# Membrane-associated proteome of Leishmania amazonensis stationary-phase promastigotes (1 to 467 of 1868)

Leishmania amazonensis causes cutaneous leishmaniasis in the Americas. Cultured promastigotes in stationary phase were lysed in alkaline sodium carbonate, and the insoluble material pelleted by ultracentrifugation was analysed as the membrane-associated fraction. No complete genome database existed for this species, so proteins were identified against the closely related Leishmania mexicana.

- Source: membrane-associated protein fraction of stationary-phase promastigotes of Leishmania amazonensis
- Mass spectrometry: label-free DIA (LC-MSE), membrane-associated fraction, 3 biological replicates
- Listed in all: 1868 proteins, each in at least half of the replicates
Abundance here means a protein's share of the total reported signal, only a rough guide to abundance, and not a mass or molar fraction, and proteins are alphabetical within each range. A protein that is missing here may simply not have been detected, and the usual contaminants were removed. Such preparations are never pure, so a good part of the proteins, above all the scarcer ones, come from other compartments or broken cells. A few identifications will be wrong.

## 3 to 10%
- LmxM.13.0280, alpha tubulin

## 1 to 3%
- LmxM.08.1171, hypothetical protein
- LmxM.10.0870, histone H3
- LmxM.17.0080, elongation factor 1-alpha
- LmxM.29.2980, glyceraldehyde 3-phosphate dehydrogenase, glycosomal
- LmxM.36.1260, fructose-1,6-bisphosphate aldolase
- LmxM.36.5940, A distinct subfamily of CDD/CDA-like deaminases, putative

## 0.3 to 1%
- LinJ.20.1620, ribosomal protein S11 homolog
- LinJ.25.1210, ATP synthase subunit beta, mitochondrial, putative
- LinJ.25.1300, hypothetical protein, conserved
- LinJ.27.1710, Phosphoenolpyruvate carboxykinase
- LinJ.28.2600, 2-oxoglutarate dehydrogenase, E2 component, dihydrolipoamide succinyltransferase, putative
- LinJ.29.1090, hypothetical protein, conserved
- LinJ.30.3240, ribosomal protein S26, putative
- LinJ.35.3750, glycosomal membrane protein
- LmxM.01.0490, long-chain-fatty-acid-CoA ligase, putative
- LmxM.02.0450, voltage-dependent anion-selective channel, putative
- LmxM.02.0460, Mitochondrial outer membrane protein porin, putative
- LmxM.04.0950, hypothetical protein
- LmxM.06.0410, 60S ribosomal protein L19, putative
- LmxM.07.0510, 60S ribosomal protein L7a, putative
- LmxM.08_29.1720, histone H2A, putative
- LmxM.08_29.1800, 40S ribosomal protein S15A, putative
- LmxM.08_29.2460, 60S ribosomal protein L13, putative
- LmxM.08_29.2860, 40S ribosomal protein S19-like protein
- LmxM.11.0970, 40S ribosomal protein S5
- LmxM.11.1000, pyruvate phosphate dikinase, putative
- LmxM.12.0670, cytochrome oxidase subunit IV, putative
- LmxM.13.1220, 40S ribosomal protein S4, putative
- LmxM.15.0010, histone H4
- LmxM.15.0950, 40S ribosomal protein S3, putative
- LmxM.19.0200, ADP,ATP carrier protein 1, mitochondrial precursor, putative
- LmxM.19.1160, hypothetical protein, conserved
- LmxM.21.0250, hexokinase, putative
- LmxM.21.1060, 40S ribosomal protein S23, putative
- LmxM.22.1520, 40S ribosomal protein L14, putative
- LmxM.23.0640, hypothetical protein, conserved
- LmxM.23.1020, hypothetical protein, unknown function
- LmxM.27.0490, cysteine peptidase, Clan CA, family C2, putative
- LmxM.27.1810, Phosphoenolpyruvate carboxykinase
- LmxM.27.2020, D-lactate dehydrogenase-like protein
- LmxM.28.1200, luminal binding protein 1 (BiP), putative
- LmxM.28.2770, heat-shock protein hsp70, putative
- LmxM.29.2580, reticulon domain protein, 22 kDa potentially aggravating protein (paple22)
- LmxM.31.0400, ATP-dependent RNA helicase HEL67
- LmxM.31.0880, 60S ribosomal protein L18a, putative
- LmxM.31.2690, ribosomal protein L27, putative
- LmxM.33.0010, short chain dehydrogenase, putative
- LmxM.33.0990, p-glycoprotein
- LmxM.33.2580, ALBA-domain protein 3
- LmxM.34.0370, ATP-dependent DEAD-box RNA helicase, putative
- LmxM.34.0400, 40S ribosomal protein S3A, putative
- LmxM.34.1180, NADH-dependent fumarate reductase, putative
- LmxM.34.1380, mitochondrial processing peptidase, beta subunit, putative
- LmxM.34.1480, arginase
- LmxM.34.1540, rieske iron-sulfur protein, mitochondrial precursor, putative
- LmxM.34.2010, 40S ribosomal protein S6, putative
- LmxM.34.3700, glycosomal membrane protein
- LmxM.36.1100, ribosomal protein L24, putative
- LmxM.36.6290, glucose transporter 2
- LmxM.36.6940, protein disulfide isomerase 2

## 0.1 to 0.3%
- LinJ.01.0430, ribosomal protein S7, putative
- LinJ.03.0150, ATP-binding cassette protein subfamily F, member 1, putative
- LinJ.07.0210, cytochrome c1, heme protein, mitochondrial, putative
- LinJ.13.0760, mitochondrial processing peptidase alpha subunit, putative
- LinJ.18.1380, 60S ribosomal protein L34, putative
- LinJ.30.3150, S-adenosylmethionine decarboxylase
- LinJ.30.3650, 40S ribosomal protein S14
- LinJ.31.1060, hypothetical protein, conserved
- LinJ.31.2890, ADP-ribosylation factor, putative
- LinJ.31.3050, squalene synthase, putative
- LinJ.32.3330, ribosomal protein L3, putative
- LinJ.35.0240, 60S ribosomal protein L30
- LinJ.35.1190, NADH-dependent fumarate reductase, putative
- LinJ.35.2790, galactokinase-like protein
- LinJ.35.5300, isopentenyl-diphosphate delta-isomerase (type II), putative
- LinJ.36.1050, 40S ribosomal protein S10, putative
- LinJ.36.1700, clathrin heavy chain, putative
- LinJ.36.2140, chaperonin HSP60, mitochondrial precursor
- LinJ.36.2480, glyceraldehyde 3-phosphate dehydrogenase, cytosolic
- LmxM.01.0050, carboxylase, putative
- LmxM.01.0770, Eukaryotic initiation factor 4A-1
- LmxM.02.0250, hypothetical protein, conserved
- LmxM.03.0980, Eukaryotic translation initiation factor 2 subunit alpha
- LmxM.04.0470, 60S ribosomal protein L11 (L5, L16)
- LmxM.05.0500, ATP synthase F1, alpha subunit, putative
- LmxM.05.1040, stomatin-like protein
- LmxM.06.0730, threonine ammonia-lyase
- LmxM.07.0800, flavoprotein subunit-like protein
- LmxM.07.0870, splicing factor ptsr1-like protein
- LmxM.07.1160, amino acid transporter 19, putative
- LmxM.08.1100, hypothetical protein, conserved
- LmxM.08_29.0760, heat shock protein 90, putative
- LmxM.08_29.1090, ribosomal protein L1a, putative
- LmxM.08_29.1570, metallo-peptidase, Clan MH, Family M18
- LmxM.08_29.1750, paraflagellar rod protein 1D, putative
- LmxM.08_29.2510, ATP-dependent 6-phosphofructokinase, glycosomal
- LmxM.09.0891, polyubiquitin, putative
- LmxM.09.1010, Present in the outer mitochondrial membrane proteome 10
- LmxM.09.1050, MSP (Major sperm protein) domain containing protein, putative
- LmxM.09.1490, cytochrome b5-like protein, putative
- LmxM.10.0070, ribosomal protein l35a, putative
- LmxM.10.0210, nucleolar protein 56, putative
- LmxM.10.0910, small GTP-binding protein Rab11, putative
- LmxM.11.0350, 14-3-3 protein 2, putative
- LmxM.11.1030, hypothetical protein, conserved
- LmxM.11.1100, Lanosterol 14-alpha demethylase
- LmxM.11.1130, 60S ribosomal protein L28, putative
- LmxM.13.0430, Flagellar radial spoke protein 4/6
- LmxM.13.0560, 60S ribosomal protein L18, putative
- LmxM.13.0570, 40S ribosomal protein S12, putative
- LmxM.13.0870, mitochondrial processing peptidase alpha subunit, putative
- LmxM.13.1600, hypothetical protein, conserved
- LmxM.13.1650, dynein heavy chain, putative
- LmxM.14.0650, fatty acid elongase, putative
- LmxM.14.0970, hypothetical protein, conserved
- LmxM.14.0990, ADP/ATP mitochondrial carrier-like protein
- LmxM.14.1320, serine hydroxymethyltransferase, putative
- LmxM.14.1440, cytoskeleton associated protein, putative
- LmxM.15.0200, 60S ribosomal protein L13a, putative
- LmxM.15.0275, ribonucleoprotein p18, mitochondrial precursor, putative
- LmxM.15.0990, succinate dehydrogenase, putative
- LmxM.15.1010, glutamate dehydrogenase
- LmxM.16.0460, 60S ribosomal protein L21, putative
- LmxM.16.0550, orotidine-5-phosphate decarboxylase/orotate phosphoribosyltransferase, putative
- LmxM.16.0590, carbamoyl-phosphate synthase, putative
- LmxM.16.0760, transaldolase, putative
- LmxM.16.1610, prohibitin, putative
- LmxM.17.0725, GMP reductase
- LmxM.18.0820, hypothetical protein, conserved
- LmxM.18.1380, pyruvate dehydrogenase E1 component alpha subunit, putative
- LmxM.18.1510, P-type H+-ATPase, putative
- LmxM.19.0100, fibrillarin, putative
- LmxM.19.0710, glycosomal malate dehydrogenase
- LmxM.19.1005, 4-coumarate:coa ligase-like protein
- LmxM.20.0100, phosphoglycerate kinase C, glycosomal
- LmxM.20.1310, small myristoylated protein 1
- LmxM.21.0340, mitochondrial processing peptidase alpha subunit, putative
- LmxM.21.1555, hypothetical protein, conserved
- LmxM.22.0730, cytoskeleton associated protein, putative
- LmxM.22.1460, i/6 autoantigen-like protein
- LmxM.23.0020, hypothetical protein, conserved
- LmxM.23.0690, 3-ketoacyl-CoA thiolase-like protein
- LmxM.23.0710, acetyl-CoA synthetase, putative
- LmxM.23.1220, T-complex protein 1, gamma subunit, putative
- LmxM.24.0150, glycosomal membrane like protein
- LmxM.24.0850, triosephosphate isomerase
- LmxM.24.1560, hypothetical protein, conserved
- LmxM.24.2080, 40S ribosomal protein S8, putative
- LmxM.25.1120, aldehyde dehydrogenase, mitochondrial precursor
- LmxM.25.1710, pyruvate dehydrogenase E1 beta subunit, putative
- LmxM.25.1770, 3-oxo-5-alpha-steroid 4-dehydrogenase, putative
- LmxM.25.2130, succinyl-CoA synthetase alpha subunit, putative
- LmxM.26.0170, 60S ribosomal protein L7, putative
- LmxM.26.1240, heat shock protein 70-related protein
- LmxM.26.1710, cytochrome c oxidase subunit V, putative
- LmxM.26.1960, hypothetical protein, conserved
- LmxM.26.2000, methyltransferase domain containing protein, putative
- LmxM.27.0420, ribokinase, putative
- LmxM.27.0510, cysteine peptidase, Clan CA, family C2, putative
- LmxM.27.0650, hypothetical protein, conserved
- LmxM.27.0760, ras-related protein RAB1A, putative
- LmxM.27.1895, hypothetical protein, conserved
- LmxM.28.1990, Leucine-rich repeat protein 1, putative
- LmxM.28.2170, Mitochondrial import receptor subunit ATOM69, putative
- LmxM.28.2510, acyl-CoA dehydrogenase, putative
- LmxM.28.2555, 40S ribosomal protein S17, putative
- LmxM.28.2740a, hypothetical protein
- LmxM.29.0120, alkyl dihydroxyacetonephosphate synthase
- LmxM.29.3150, Translocon-associated protein beta (TRAPB), putative
- LmxM.30.0440, cytoskeleton-associated protein CAP5.5, putative
- LmxM.30.1290, multidrug resistance protein, copy 1-like protein
- LmxM.30.1640, thiolase protein-like protein
- LmxM.30.2580, ubiquinol-cytochrome-c reductase-like protein
- LmxM.30.2970, acetyl-CoA carboxylase
- LmxM.30.3180, histone H4
- LmxM.31.0230, dynein light chain, flagellar outer arm, putative
- LmxM.31.1960, 1-acyl-sn-glycerol-3-phosphateacyltransferase-like protein, putative
- LmxM.31.2820, proteasome regulatory non-ATP-ase subunit, putative
- LmxM.31.2951, nucleoside diphosphate kinase b
- LmxM.31.3610, hypothetical protein, conserved
- LmxM.31.3900, 60S ribosomal protein L8, putative
- LmxM.32.0312, heat shock protein 83-1
- LmxM.32.1070, hypothetical protein, unknown function
- LmxM.32.1920, Phosphate transport (Pho88), putative
- LmxM.32.2060, hypothetical protein, conserved
- LmxM.32.2270, hypothetical protein, conserved
- LmxM.32.2340, succinyl-coA:3-ketoacid-coenzyme A transferase, mitochondrial precursor, putative
- LmxM.32.3150, 40S ribosomal protein S13, putative
- LmxM.32.3210, beta prime cop protein, putative
- LmxM.33.0440, ribosomal protein S25
- LmxM.33.3880, dynein heavy chain, putative
- LmxM.34.0070, prohibitin, putative
- LmxM.34.0140, hypothetical protein, conserved
- LmxM.34.0980, aldose 1-epimerase-like protein
- LmxM.34.1330, thioredoxin, putative
- LmxM.34.2080, calcium motive p-type ATPase, putative
- LmxM.34.2740, galactokinase-like protein
- LmxM.34.3340, 6-phosphogluconate dehydrogenase, decarboxylating, putative
- LmxM.34.3760, 60S ribosomal protein L27A/L29, putative
- LmxM.34.3770, Enriched in surface-labeled proteome protein 9, putative
- LmxM.34.4130, polyadenylate-binding protein 2
- LmxM.34.4430, mitochondrial phosphate transporter, putative
- LmxM.34.4860, Mitochondrial import receptor subunit ATOM40, putative
- LmxM.34.4880, TPR repeat, putative
- LmxM.36.0180, elongation factor 2
- LmxM.36.0940, 40S ribosomal protein S18, putative
- LmxM.36.0980, 40S ribosomal protein S10, putative
- LmxM.36.1250, 40S ribosomal protein S9, putative
- LmxM.36.1630, clathrin heavy chain, putative
- LmxM.36.1650, proteasome subunit beta type-5, putative
- LmxM.36.1940, inosine-guanosine transporter
- LmxM.36.2020, chaperonin HSP60, mitochondrial precursor
- LmxM.36.2030, chaperonin HSP60, mitochondrial precursor
- LmxM.36.2320, glucokinase 1-like protein
- LmxM.36.2360, tyrosine aminotransferase, putative
- LmxM.36.2380, sterol 24-c-methyltransferase, putative
- LmxM.36.2950, succinyl-CoA ligase
- LmxM.36.4990, tubulin delta chain
- LmxM.36.5850, flagellum targeting protein kharon1

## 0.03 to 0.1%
- LinJ.04.0010, calcium-translocating P-type ATPase
- LinJ.05.0490, hypothetical protein, conserved
- LinJ.05.1140, V-type proton ATPase subunit D, putative
- LinJ.06.0350, NAD(P)-dependent steroid dehydrogenase protein, putative
- LinJ.07.0510, vacuolar-type Ca2+-ATPase, putative
- LinJ.09.0970, calmodulin, putative
- LinJ.09.1020, elongation factor-1 gamma
- LinJ.09.1070, Present in the outer mitochondrial membrane proteome 10
- LinJ.10.0310, isocitrate dehydrogenase
- LinJ.12.0620, cytochrome oxidase subunit IV, putative
- LinJ.13.1390, dynein heavy chain, putative
- LinJ.14.0680, fatty acid elongase, putative
- LinJ.15.0090, ATP-dependent protease ATPase subunit HslU1, putative
- LinJ.17.0100, elongation factor 1-alpha
- LinJ.18.0690, citrate synthase, putative
- LinJ.21.1820, ATP-dependent RNA helicase SUB2, putative
- LinJ.25.1170, cytochrome oxidase subunit VII
- LinJ.25.1460, GTP-binding protein, putative
- LinJ.25.1680, hypothetical protein, conserved
- LinJ.26.0840, 40S ribosomal protein S16, putative
- LinJ.26.1590, Proline dehydrogenase, mitochondrial
- LinJ.27.1950, branched-chain amino acid aminotransferase, putative
- LinJ.27.2520, cysteine peptidase, Clan CA, family C2, putative
- LinJ.28.1540, DNA polymerase kappa, putative
- LinJ.29.0790, heat shock protein 90, putative
- LinJ.29.0950, ADP-ribosylation factor-like protein 3A, putative
- LinJ.29.1000, LETM1 and EF-hand domain-containing protein 1, putative
- LinJ.29.2310, dynamin-1-like protein
- LinJ.30.3250, hypothetical protein, conserved
- LinJ.30.3740, hypothetical protein, conserved
- LinJ.32.1570, Metalloprotease M41 FtsH, putative
- LinJ.34.3690, dynein heavy chain, putative
- LinJ.35.1000, aldose 1-epimerase-like protein
- LinJ.35.1420, threonyl-tRNA synthetase, putative
- LinJ.35.1900, 60S ribosomal protein L36, putative
- LinJ.35.2040, 60S ribosomal protein L32
- LinJ.35.4540, Co-chaperone protein P23
- LinJ.36.3020, 40S ribosomal protein S24e
- LinJ.36.4180, ATP-dependent protease subunit HslV, putative
- LinJ.36.4360, hypothetical protein, conserved
- LinJ.36.6260, l6202.3-like protein
- LmxM.01.0280, pseudouridylate synthase-like protein
- LmxM.01.0470, fatty acyl CoA syntetase 1, putative
- LmxM.01.0570, tricarboxylate carrier, putative
- LmxM.02.0240, glycosyltransferase (GlcNAc), putative
- LmxM.02.0310, Soluble NSF attachment protein, SNAP, putative
- LmxM.02.0370, proteasome regulatory non-ATPase subunit 6, putative
- LmxM.02.0670, mitochondrial carrier protein, putative
- LmxM.02.0710, serine peptidase, putative
- LmxM.03.0230, long chain fatty Acyl CoA synthetase, putative
- LmxM.03.0250, ribosomal protein L38, putative
- LmxM.03.0540, serine peptidase, Clan SJ, family S16, putative
- LmxM.04.1230, actin
- LmxM.05.0100, phosphoprotein phosphatase, putative
- LmxM.05.0140, nucleolar RNA helicase II, putative
- LmxM.05.0520, nuclear receptor binding factor-like protein
- LmxM.06.0880, acyl-coenzyme a dehydrogenase, putative
- LmxM.07.0220, hypothetical protein, conserved
- LmxM.07.0270, acetylornithine deacetylase-like protein
- LmxM.07.0600, electron transfer flavoprotein-ubiquinone oxidoreductase, putative
- LmxM.07.1050, cation-transporting ATPase, putative
- LmxM.08.0030, Qc-SNARE protein, putative
- LmxM.08.0790, tuzin, putative
- LmxM.08.0960, Dpy-30 motif containing protein, putative
- LmxM.08.1110, stress-induced protein sti1
- LmxM.08_29.0280, hypothetical protein
- LmxM.08_29.1170, hypothetical protein, conserved
- LmxM.08_29.1300, hypothetical protein, conserved
- LmxM.08_29.2140, C-8 sterol isomerase-like protein
- LmxM.08_29.2380, kinesin, putative
- LmxM.08_29.2630, Present in the outer mitochondrial membrane proteome 24
- LmxM.09.1320, paraflagellar rod component, putative
- LmxM.10.0290, isocitrate dehydrogenase
- LmxM.10.0470, GP63, leishmanolysin
- LmxM.10.0945, Archaic translocase of outer membrane 12 kDa subunit, putative
- LmxM.11.0100, seryl-tRNA synthetase
- LmxM.11.0630, metallo-peptidase, Clan MF, Family M17
- LmxM.11.0760, 40S ribosomal protein S21, putative
- LmxM.11.1250, ATP-binding cassette protein subfamily A, member 4, putative
- LmxM.11.1270, ABC transporter, putative
- LmxM.12.0630, alanine aminotransferase, putative
- LmxM.12.1120, Flagellum attachment zone protein 2
- LmxM.13.0450, ALBA-domain protein 1
- LmxM.13.1060, NADH-cytochrome b5 reductase, putative
- LmxM.13.1520, ATPase family associated with various cellular activities (AAA), putative
- LmxM.13.1680, pyrroline-5-carboxylate reductase
- LmxM.14.0660, fatty acid elongase, putative
- LmxM.14.0705, fatty acid elongase, putative
- LmxM.14.0930, tc40 antigen-like
- LmxM.14.1120, kinesin K39, putative
- LmxM.14.1160, enolase
- LmxM.14.1480, glutathione-S-transferase/glutaredoxin, putative
- LmxM.15.0970, NAD/FAD dependent dehydrogenase, putative
- LmxM.15.1380, nucleolar RNA binding protein, putative
- LmxM.16.0110, Phosphotransferase enzyme family, putative
- LmxM.16.0120, hypothetical protein, conserved
- LmxM.16.0230, protein tyrosine phosphatase-like protein
- LmxM.16.1050, Protein of unknown function (DUF3184), putative
- LmxM.16.1070, hypothetical protein, conserved
- LmxM.16.1460, kinesin, putative
- LmxM.17.0010, eukaryotic translation initiation factor 3 subunit a
- LmxM.17.0120, hypothetical protein, conserved
- LmxM.17.0870, hypothetical protein, conserved
- LmxM.18.0270, protein kinase, putative
- LmxM.18.0620, 60S ribosomal protein L10a, putative
- LmxM.18.0740, Elongation factor Tu, mitochondrial, putative
- LmxM.18.0890, rab7 GTP binding protein, putative
- LmxM.18.1130, Ras-related protein Rab5A, putative
- LmxM.18.1440, EF-hand domain pair, putative
- LmxM.19.1290, SPFH domain / Band 7 family, putative
- LmxM.19.1560, inosine-5'-monophosphate dehydrogenase
- LmxM.19.1590, ATP-dependent zinc metallopeptidase
- LmxM.20.1180, calpain-like cysteine peptidase
- LmxM.21.0430, hypothetical protein, conserved
- LmxM.21.0800, CCR4-NOT transcription complex subunit 1
- LmxM.21.0825, plectin, putative
- LmxM.21.1050, 60S ribosomal protein L9, putative
- LmxM.21.1710, cytochrome c oxidase subunit VI, putative
- LmxM.21.1770, ATP synthase F1 subunit gamma protein, putative
- LmxM.21.1860, beta tubulin
- LmxM.22.0080, heat shock protein DNAJ, putative
- LmxM.22.0570, proteasome regulatory ATPase subunit 1, putative
- LmxM.22.0990, hypothetical protein, conserved
- LmxM.22.1080, hypothetical protein, conserved
- LmxM.22.1330, hypothetical protein, conserved
- LmxM.22.1410, centrin-4, putative
- LmxM.22.1540, alanyl-tRNA synthetase, putative
- LmxM.23.0080, hypothetical protein, conserved
- LmxM.23.0200, endoribonuclease L-PSP (pb5), putative
- LmxM.23.0220, p-glycoprotein, putative
- LmxM.23.0260, argininosuccinate synthase, putative
- LmxM.23.0330, hypothetical protein, conserved
- LmxM.23.0870, hypothetical protein
- LmxM.23.1310, dynein heavy chain, putative
- LmxM.23.1410, succinate dehydrogenase and fumarate reductase iron-sulfur protein, putative
- LmxM.23.1510, V-type proton ATPase subunit a, putative
- LmxM.24.0770, malic enzyme, putative
- LmxM.24.2060, transketolase, putative
- LmxM.24.2110, 3-hydroxy-3-methylglutaryl-CoA synthase, putative
- LmxM.24.2210, 60S ribosomal protein L12, putative
- LmxM.25.0530, ABC transporter, mitochondrial, putative
- LmxM.25.0560, hypothetical protein, conserved
- LmxM.25.0590, hypothetical protein, conserved
- LmxM.25.0715, hypothetical protein, conserved
- LmxM.25.0750, protein phosphatase, putative
- LmxM.25.0980, dynein heavy chain, putative
- LmxM.25.1790, hypothetical protein, conserved
- LmxM.26.1100, hypothetical protein, conserved
- LmxM.26.1550, trifunctional enzyme alpha subunit, mitochondrial precursor-like protein
- LmxM.26.1630, 40S ribosomal protein S33, putative
- LmxM.27.0210, Vacuolar iron transporter 1, putative
- LmxM.27.0380, Nuclear pore complex protein 158
- LmxM.27.0930, isovaleryl-coA dehydrogenase, putative
- LmxM.27.0970, ABC transporter, putative
- LmxM.27.1380, 60S acidic ribosomal protein P0, putative
- LmxM.27.2031, branched-chain amino acid aminotransferase, putative
- LmxM.27.2120, MSP (Major sperm protein) domain containing protein, putative
- LmxM.27.2400, heat shock protein DNAJ, putative
- LmxM.28.0240, glycerol-3-phosphate dehydrogenase, putative
- LmxM.28.0610, dynein heavy chain, putative
- LmxM.29.0850, surface protein amastin, putative
- LmxM.29.0870, amastin-like surface protein-like protein
- LmxM.29.1040, succinate dehydrogenase subunit 7
- LmxM.29.1590, hypothetical protein, conserved
- LmxM.29.2490, heat shock 70-related protein 1, mitochondrial precursor, putative
- LmxM.29.2800, hypothetical protein, conserved
- LmxM.29.2990, Protein of unknown function (DUF2817), putative
- LmxM.29.3360, calmodulin-related protein, putative
- LmxM.29.3500, S-adenosylmethionine synthetase
- LmxM.29.3650, ribosomal protein L15, putative
- LmxM.30.0160, DNA-directed RNA polymerase II subunit 2, putative
- LmxM.30.0930, sodium stibogluconate resistance protein, putative
- LmxM.30.1110, emp24/gp25L/p24 family/GOLD, putative
- LmxM.30.1220, Pyrophosphate-energized vacuolar membrane proton pump 1, putative
- LmxM.30.2250, 3,2-trans-enoyl-CoA isomerase, mitochondrial precursor, putative
- LmxM.30.2390, zinc transporter, putative
- LmxM.30.2600, calreticulin, putative
- LmxM.30.2640, 2-oxoglutarate dehydrogenase, e3 component, lipoamidedehydrogenase-like protein
- LmxM.30.3040, hypothetical protein, conserved
- LmxM.31.0270, hypothetical protein, conserved
- LmxM.31.0360, hypothetical protein, conserved
- LmxM.31.0370, root hair defective 3 GTP-binding protein (RHD3), putative
- LmxM.31.0750, nuclear RNA binding domain
- LmxM.31.1820, iron superoxide dismutase, putative
- LmxM.31.2020, cop-coated vesicle membrane protein p24 precursor, putative
- LmxM.31.2560, GPI transamidase component Tta1, putative
- LmxM.31.3010, leucine-rich repeat protein, putative
- LmxM.31.3130, ribosomal protein L3, putative
- LmxM.31.3270, chaperonin alpha subunit, putative
- LmxM.31.3300, chaperone protein DnaJ, putative
- LmxM.31.3310, dihydrolipoamide dehydrogenase, putative
- LmxM.32.0610, paraflagellar rod component, putative
- LmxM.32.1150, pumilio protein, putative
- LmxM.32.1330, glutamine aminotransferase, putative
- LmxM.32.1590, 3-ketoacyl-CoA reductase, putative
- LmxM.32.2390, heat shock protein, putative
- LmxM.32.2860, hypothetical protein, conserved
- LmxM.33.0070, ascorbate peroxidase, putative
- LmxM.33.0110, adenylate kinase, putative
- LmxM.33.0160, malate dehydrogenase, putative
- LmxM.33.1490, hypothetical protein, conserved
- LmxM.33.2390, centrin, putative
- LmxM.33.2420, glycosyltransferase-like protein
- LmxM.33.2540, Coiled-coil and C2 domain-containing protein
- LmxM.33.3100, hypothetical protein, conserved
- LmxM.33.3660, transmembrane/endomembrane-like protein
- LmxM.33.3670, vacuolar ATP synthase catalytic subunit A, putative
- LmxM.33.4010, hypothetical protein, conserved
- LmxM.33.4130, Protein of unknown function (DUF1620), putative
- LmxM.34.0030, pyruvate kinase, putative
- LmxM.34.0330, short chain dehydrogenase, putative
- LmxM.34.0700, vacuolar ATP synthase subunit d, putative
- LmxM.34.1110, Rdx family, putative
- LmxM.34.1120, Selenoprotein T, putative
- LmxM.34.1190, NADH-dependent fumarate reductase, putative
- LmxM.34.1230, short chain dehydrogenase, putative
- LmxM.34.1460, hypothetical protein, conserved
- LmxM.34.1890, 60S ribosomal protein L5, putative
- LmxM.34.2150, short chain dehydrogenase, putative
- LmxM.34.2730, acyl-CoA dehydrogenase, putative
- LmxM.34.2980, chaperone protein DnaJ, putative
- LmxM.34.3020, phospholipase A2-like protein, putative
- LmxM.34.3100, ATP-dependent RNA helicase, putative
- LmxM.34.3230, cystathione gamma lyase, putative
- LmxM.34.3940, Chromosome passenger complex (CPC) protein INCENP N terminal, putative
- LmxM.34.4190, hypothetical protein, conserved
- LmxM.34.4630, chaperone protein DnaJ, putative
- LmxM.34.4710, Hsp70 protein, putative
- LmxM.36.0480, hypothetical protein, conserved
- LmxM.36.1370, Valosin-containing protein, putative
- LmxM.36.2130, ATP-dependent RNA helicase DBP2A, putative
- LmxM.36.2150, transmembrane emp24 domain-containing protein
- LmxM.36.2660, dihydrolipoamide acetyltransferase precursor, putative
- LmxM.36.3070, fibrillarin
- LmxM.36.3910, S-adenosylhomocysteine hydrolase
- LmxM.36.4070, phosphoglycerate mutase-like protein
- LmxM.36.4230, paraflagellar rod component, putative
- LmxM.36.4420, 60S ribosomal protein L22, putative
- LmxM.36.5100, hypothetical protein, conserved
- LmxM.36.5120, 40S ribosomal protein SA, putative
- LmxM.36.5130, hypothetical protein, conserved
- LmxM.36.5150, kinesin-D
- LmxM.36.5180, aldehyde dehydrogenase, putative
- LmxM.36.5260, Adaptor protein complex AP-3 subunit beta-3
- LmxM.36.6910, T-complex protein 1, theta subunit, putative
- LmxM.36.6980, eukaryotic translation initiation factor 3 subunit c
- LmxM.36.6995, cytochrome oxidase subunit IX, putative

Glycolytic enzymes of the glycosome, including glyceraldehyde 3-phosphate dehydrogenase, fructose-bisphosphate aldolase and hexokinase, rank near the top with glycosomal membrane proteins. Mitochondrial membrane proteins such as the ADP/ATP carrier and porin are also prominent. Arginase, a key enzyme of Leishmania polyamine synthesis, is among the abundant proteins. Tubulin, histones and ribosomal proteins also sediment with membranes under these conditions, so the fraction is crude.